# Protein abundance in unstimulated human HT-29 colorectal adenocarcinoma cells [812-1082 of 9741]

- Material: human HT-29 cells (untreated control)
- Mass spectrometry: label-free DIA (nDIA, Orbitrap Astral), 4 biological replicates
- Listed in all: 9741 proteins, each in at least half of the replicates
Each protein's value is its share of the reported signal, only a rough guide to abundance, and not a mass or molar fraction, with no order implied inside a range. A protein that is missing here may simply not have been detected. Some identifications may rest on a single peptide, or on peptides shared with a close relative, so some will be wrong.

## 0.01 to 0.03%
gene	description
ABCE1	ATP-binding cassette sub-family E member 1
ABCF1	ATP-binding cassette sub-family F member 1
ABHD14B	Putative protein-lysine deacylase ABHD14B
ACADM	Medium-chain specific acyl-CoA dehydrogenase, mitochondrial
ACSL3	Fatty acid CoA ligase Acsl3
ACTL6B	Actin-like protein 6B
ADK	Adenosine kinase
ADRM1	Proteasomal ubiquitin receptor ADRM1
ADSL	Adenylosuccinate lyase
ADSS2	Adenylosuccinate synthetase isozyme 2
AHCYL1	S-adenosylhomocysteine hydrolase-like protein 1
AHSA1	Activator of 90 kDa heat shock protein ATPase homolog 1
AIFM1	Apoptosis-inducing factor 1, mitochondrial
AIP	AH receptor-interacting protein
AKR1A1	Aldo-keto reductase family 1 member A1
AKR7A2	Aflatoxin B1 aldehyde reductase member 2
ALDH7A1	Alpha-aminoadipic semialdehyde dehydrogenase
ALDH9A1	4-trimethylaminobutyraldehyde dehydrogenase
ANK1	Ankyrin-1
ANXA7	Annexin A7
AP1G1	AP-1 complex subunit gamma-1
AP2A1	AP-2 complex subunit alpha-1
ARF5	ADP-ribosylation factor 5
ARHGAP1	Rho GTPase-activating protein 1
ARL1	ADP-ribosylation factor-like protein 1
ARL6IP5	PRA1 family protein 3
ARPC3	Actin-related protein 2/3 complex subunit 3
ASNS	Asparagine synthetase [glutamine-hydrolyzing]
ATP5ME	ATP synthase F(0) complex subunit e, mitochondrial
ATP5PF	ATP synthase peripheral stalk subunit F6, mitochondrial
ATP6V1A	V-type proton ATPase catalytic subunit A
ATP6V1G2	V-type proton ATPase subunit G 2
BCLAF1	Bcl-2-associated transcription factor 1
BLVRA	Biliverdin reductase A
BPNT1	3'(2'),5'-bisphosphate nucleotidase 1
BRI3BP	BRI3-binding protein
BROX	BRO1 domain-containing protein BROX
BTF3	Transcription factor BTF3
BUB3	Mitotic checkpoint protein BUB3
BZW1	eIF5-mimic protein 2
CAD	Multifunctional protein CAD
CALU	Calumenin
CAPN2	Calpain-2 catalytic subunit
CARS1	Cysteine--tRNA ligase, cytoplasmic
CCT6B	T-complex protein 1 subunit zeta-2
CD44	CD44 antigen
CD47	Leukocyte surface antigen CD47
CD59	CD59 glycoprotein
CFAP46	Cilia- and flagella-associated protein 46
CHCHD3	MICOS complex subunit MIC19
CHD4	Chromodomain-helicase-DNA-binding protein 4
CHMP4B	Charged multivesicular body protein 4b
CIRBP	Cold-inducible RNA-binding protein
CLINT1	Clathrin interactor 1
CLTB	Clathrin light chain B
COPE	Coatomer subunit epsilon
COPG1	Coatomer subunit gamma-1
COPG2	Coatomer subunit gamma-2
COX6C	Cytochrome c oxidase subunit 6C
CRIP1	Cysteine-rich protein 1
CRKL	Crk-like protein
CSNK2A1	Casein kinase II subunit alpha
CTBP1	C-terminal-binding protein 1
CTNNB1	Catenin beta-1
CTPS1	CTP synthase 1
CTSB	Cathepsin B
CUL4A	Cullin-4A
CYC1	Cytochrome c1, heme protein, mitochondrial
CYCS	Cytochrome c
CYFIP1	Cytoplasmic FMR1-interacting protein 1
DDAH2	Putative hydrolase DDAH2
DDX50	ATP-dependent RNA helicase DDX50
DDX6	Probable ATP-dependent RNA helicase DDX6
DKC1	H/ACA ribonucleoprotein complex subunit DKC1
DNAJA1	DnaJ homolog subfamily A member 1
DNAJA2	DnaJ homolog subfamily A member 2
DNAJB1	DnaJ homolog subfamily B member 1
DNAJB11	DnaJ homolog subfamily B member 11
DNAJC9	DnaJ homolog subfamily C member 9
DNM2	Dynamin-2
DNPEP	Aspartyl aminopeptidase
DPM1	Dolichol-phosphate mannosyltransferase subunit 1
DPP3	Dipeptidyl peptidase 3
DYNLL1	Dynein light chain 1, cytoplasmic
DYNLRB1	Dynein light chain roadblock-type 1
ECI1	Enoyl-CoA delta isomerase 1, mitochondrial
EHD4	EH domain-containing protein 4
EIF2AK2	Interferon-induced, double-stranded RNA-activated protein kinase
EIF3E	Eukaryotic translation initiation factor 3 subunit E
EIF3K	Eukaryotic translation initiation factor 3 subunit K
EIF4E	Eukaryotic translation initiation factor 4E
EIF5	Eukaryotic translation initiation factor 5
ELOB	Elongin-B
ELOC	Elongin-C
EPHX1	Epoxide hydrolase 1
ERO1A	ERO1-like protein alpha
FAM3C	Protein FAM3C
FARSA	Phenylalanine--tRNA ligase alpha subunit
FARSB	Phenylalanine--tRNA ligase beta subunit
FLNC	Filamin-C
GAR1	H/ACA ribonucleoprotein complex subunit 1
GCN1	Stalled ribosome sensor GCN1
GFPT2	Glutamine--fructose-6-phosphate aminotransferase [isomerizing] 2
GFUS	GDP-L-fucose synthase
GGCT	Gamma-glutamylcyclotransferase
GNAS	Guanine nucleotide-binding protein G(s) subunit alpha isoforms XLas
GNG12	Guanine nucleotide-binding protein G(I)/G(S)/G(O) subunit gamma-12
GRB2	Growth factor receptor-bound protein 2
GRHPR	Glyoxylate reductase/hydroxypyruvate reductase
GSPT1	Eukaryotic peptide chain release factor GTP-binding subunit ERF3A
GSR	Glutathione reductase, mitochondrial
HADHA	Trifunctional enzyme subunit alpha, mitochondrial
HCFC1	Host cell factor 1
HDGFL2	Hepatoma-derived growth factor-related protein 2
HDLBP	Vigilin
HEXB	Beta-hexosaminidase subunit beta
HIBADH	3-hydroxyisobutyrate dehydrogenase, mitochondrial
HLA-A	HLA class I histocompatibility antigen, A alpha chain
HNRNPUL1	Heterogeneous nuclear ribonucleoprotein U-like protein 1
HSPA4L	Heat shock 70 kDa protein 4L
IDE	Insulin-degrading enzyme
IGF2BP3	Insulin-like growth factor 2 mRNA-binding protein 3
ITGA6	Integrin alpha-6
JUP	Junction plakoglobin
KARS1	Lysine--tRNA ligase
LAD1	Ladinin-1
LARP1	La-related protein 1
MANF	Mesencephalic astrocyte-derived neurotrophic factor
MBOAT7	Membrane-bound acylglycerophosphatidylinositol O-acyltransferase MBOAT7
MCM4	DNA replication licensing factor MCM4
MCM5	DNA replication licensing factor MCM5
MCM7	DNA replication licensing factor MCM7
MCTS1	Malignant T-cell-amplified sequence 1
ME1	NADP-dependent malic enzyme
ME2	NAD-dependent malic enzyme, mitochondrial
MOGS	Mannosyl-oligosaccharide glucosidase
MRPL22	Large ribosomal subunit protein uL22m
MSI2	RNA-binding protein Musashi homolog 2
MTCH2	Mitochondrial carrier homolog 2
MX1	Interferon-induced GTP-binding protein Mx1
MYBBP1A	Myb-binding protein 1A
MYDGF	Myeloid-derived growth factor
NAGK	N-acetyl-D-glucosamine kinase
NAT10	RNA cytidine acetyltransferase
NAXE	NAD(P)H-hydrate epimerase
NCBP1	Nuclear cap-binding protein subunit 1
NOP56	Nucleolar protein 56
NOP58	Nucleolar protein 58
NRAS	GTPase NRas
NSDHL	Sterol-4-alpha-carboxylate 3-dehydrogenase, decarboxylating
NSFL1C	NSFL1 cofactor p47
NUDT21	Cleavage and polyadenylation specificity factor subunit 5
NUMA1	Nuclear mitotic apparatus protein 1
NUP93	Nuclear pore complex protein Nup93
OCIAD2	OCIA domain-containing protein 2
PAFAH1B1	Platelet-activating factor acetylhydrolase IB subunit beta
PAK1	Serine/threonine-protein kinase PAK 1
PBDC1	Protein PBDC1
PCBD1	Pterin-4-alpha-carbinolamine dehydratase
PCNP	PEST proteolytic signal-containing nuclear protein
PDCD6IP	Programmed cell death 6-interacting protein
PFDN1	Prefoldin subunit 1
PFDN5	Prefoldin subunit 5
PFKL	ATP-dependent 6-phosphofructokinase, liver type
PGLS	6-phosphogluconolactonase
PLIN3	Perilipin-3
PLOD3	Multifunctional procollagen lysine hydroxylase and glycosyltransferase LH3
PLS3	Plastin-3
PMM2	Phosphomannomutase 2
PMPCB	Mitochondrial-processing peptidase subunit beta
PNN	Pinin
PNPT1	Polyribonucleotide nucleotidyltransferase 1, mitochondrial
PPAT	Amidophosphoribosyltransferase
PPIH	Peptidyl-prolyl cis-trans isomerase H
PPME1	Protein phosphatase methylesterase 1
PPP1CB	Serine/threonine-protein phosphatase PP1-beta catalytic subunit
PPP1R7	Protein phosphatase 1 regulatory subunit 7
PPP2CA	Serine/threonine-protein phosphatase 2A catalytic subunit alpha isoform
PRMT5	Protein arginine N-methyltransferase 5
PRPF6	Pre-mRNA-processing factor 6
PRPF8	Pre-mRNA-processing-splicing factor 8
PSIP1	PC4 and SFRS1-interacting protein
PSMA2	Proteasome subunit alpha type-2
PSMC4	26S proteasome regulatory subunit 6B
PSMC6	26S proteasome regulatory subunit 10B
PSMD1	26S proteasome non-ATPase regulatory subunit 1
PSMD4	26S proteasome non-ATPase regulatory subunit 4
PSMD6	26S proteasome non-ATPase regulatory subunit 6
PSMD7	26S proteasome non-ATPase regulatory subunit 7
PSMD9	26S proteasome non-ATPase regulatory subunit 9
PSPC1	Paraspeckle component 1
PSPH	Phosphoserine phosphatase
PTPN1	Tyrosine-protein phosphatase non-receptor type 1
PUF60	Poly(U)-binding-splicing factor PUF60
PYCR1	Pyrroline-5-carboxylate reductase 1, mitochondrial
RAB10	Ras-related protein Rab-10
RAB14	Ras-related protein Rab-14
RAB1A	Ras-related protein Rab-1A
RAB5C	Ras-related protein Rab-5C
RALA	Ras-related protein Ral-A
RBM3	RNA-binding protein 3
RCN1	Reticulocalbin-1
RPL10	Large ribosomal subunit protein uL16
RPRD1B	Regulation of nuclear pre-mRNA domain-containing protein 1B
RPS10P5	Putative ribosomal protein eS10-like
RRM1	Ribonucleoside-diphosphate reductase large subunit
RSU1	Ras suppressor protein 1
RTCB	RNA-splicing ligase RtcB homolog
RTRAF	RNA transcription, translation and transport factor protein
S100A14	Protein S100-A14
S100A16	Protein S100-A16
S100P	Protein S100-P
SAR1A	Small COPII coat GTPase SAR1A
SCARB2	Lysosome membrane protein 2
SDCBP	Syntenin-1
SDHA	Succinate dehydrogenase [ubiquinone] flavoprotein subunit, mitochondrial
SDHB	Succinate dehydrogenase [ubiquinone] iron-sulfur subunit, mitochondrial
SEC31A	Protein transport protein Sec31A
SF1	Splicing factor 1
SF3A1	Splicing factor 3A subunit 1
SLC25A1	Tricarboxylate transport protein, mitochondrial
SLC25A11	Mitochondrial 2-oxoglutarate/malate carrier protein
SLC25A13	Electrogenic aspartate/glutamate antiporter SLC25A13, mitochondrial
SLC25A24	Mitochondrial adenyl nucleotide antiporter SLC25A24
SLC2A10	Solute carrier family 2, facilitated glucose transporter member 10
SNX1	Sorting nexin-1
SPCS1	Signal peptidase complex subunit 1
SPTBN1	Spectrin beta chain, non-erythrocytic 1
SPTBN2	Spectrin beta chain, non-erythrocytic 2
SRRM2	Serine/arginine repetitive matrix protein 2
SRSF10	Serine/arginine-rich splicing factor 10
SSR1	Translocon-associated protein subunit alpha
STAU1	Double-stranded RNA-binding protein Staufen homolog 1
STK24	Serine/threonine-protein kinase 24
STX7	Syntaxin-7
SUPT16H	FACT complex subunit SPT16
SURF4	Surfeit locus protein 4
TARS3	Threonine--tRNA ligase 2, cytoplasmic
TCEA1	Transcription elongation factor A protein 1
TES	Testin
THRAP3	Thyroid hormone receptor-associated protein 3
TIMM50	Mitochondrial import inner membrane translocase subunit TIM50
TLN1	Talin-1
TMED10	Transmembrane emp24 domain-containing protein 10
TMEM167A	Protein kish-A
TNKS1BP1	182 kDa tankyrase-1-binding protein
TNPO2	Transportin-2
TOMM40	Mitochondrial import receptor subunit TOM40 homolog
TOP1MT	DNA topoisomerase I, mitochondrial
TOP2A	DNA topoisomerase 2-alpha
TPM1	Tropomyosin alpha-1 chain
TRA2A	Transformer-2 protein homolog alpha
TRIM25	E3 ubiquitin/ISG15 ligase TRIM25
TWF1	Twinfilin-1
TXNL1	Thioredoxin-like protein 1
TXNRD1	Thioredoxin reductase 1, cytoplasmic
U2AF1	Splicing factor U2AF 35 kDa subunit
UBA2	SUMO-activating enzyme subunit 2
UBAP2L	Ubiquitin-associated protein 2-like
UBE2M	NEDD8-conjugating enzyme Ubc12
UBE2N	Ubiquitin-conjugating enzyme E2 N
UFD1	Ubiquitin recognition factor in ER-associated degradation protein 1
UFM1	Ubiquitin-fold modifier 1
UMPS	Uridine 5'-monophosphate synthase
UQCRB	Cytochrome b-c1 complex subunit 7
USO1	General vesicular transport factor p115
VPS4B	Vacuolar protein sorting-associated protein 4B
WARS1	Tryptophan--tRNA ligase, cytoplasmic
WDR77	Methylosome protein WDR77
XPO1	Exportin-1
XRN2	5'-3' exoribonuclease 2